== Escherichia coli sdhC, Succinate dehydrogenase cytochrome b556 subunit ==

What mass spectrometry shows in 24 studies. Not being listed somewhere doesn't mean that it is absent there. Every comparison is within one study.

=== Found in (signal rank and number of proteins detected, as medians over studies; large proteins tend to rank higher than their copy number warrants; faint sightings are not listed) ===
cultured cells  rank 730 of 1600 (21 studies, middle half 570 to 950)
cultured cells (Escherichia coli with Piromyces finnis)  rank 760 of 1600 (1 study)

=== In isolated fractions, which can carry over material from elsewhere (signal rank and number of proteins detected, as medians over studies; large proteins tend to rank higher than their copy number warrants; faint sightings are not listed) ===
cultured cells, membrane vesicles, gradient fraction 2  rank 200 of 760 (1 study)
cultured cells, membrane vesicles, gradient fraction 3  rank 350 of 1600 (1 study)
cultured cells, membrane vesicles, gradient fraction 4  rank 390 of 2000 (1 study)
cultured cells, membrane vesicles, gradient fraction 5  rank 430 of 2000 (1 study)
cultured cells, membrane vesicles, gradient fraction 11  rank 440 of 1900 (1 study)
cultured cells, membrane vesicles, gradient fraction 6  rank 460 of 2000 (1 study)

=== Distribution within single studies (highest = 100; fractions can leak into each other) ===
fractions of cultured cells: membrane vesicles, gradient fraction 4 100, membrane vesicles, gradient fraction 3 95, membrane vesicles, gradient fraction 5 87, membrane vesicles, gradient fraction 2 85, down to membrane vesicles, gradient fraction 8 38

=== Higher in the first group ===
aerobic vs anaerobic growth, wild type — uropathogenic Escherichia coli CFT073 cells grown in MOPS glucose minimal medium — 6.5× (n=3)

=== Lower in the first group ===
CP4-57 prophage deletion vs wild type, both with pMW118 vector — Escherichia coli BW25113 cultures carrying the pMW118 vector — 1.7× (n=3)
lon E240K suppressor vs rnpA49 parent, both at 30 C — Escherichia coli K-12 MG1655 cultures — 1.8× (n=2)
lon E240K suppressor vs rnpA49 parent, both at 40 C — Escherichia coli K-12 MG1655 cultures — 3.3× (n=2)
5x rnpA49 amplification vs rnpA49 parent, both at 40 C — Escherichia coli K-12 MG1655 cultures — 2× (n=2)
strain LY177 vs strain BW25113, both in glucose — Escherichia coli cells grown in M9 minimal medium — 2.8× (n=3)
tolC ybjP double deletion vs wild type, exponential phase — Escherichia coli BW25113 cells grown in Mueller Hinton broth, exponential phase — 2.1× (n=3)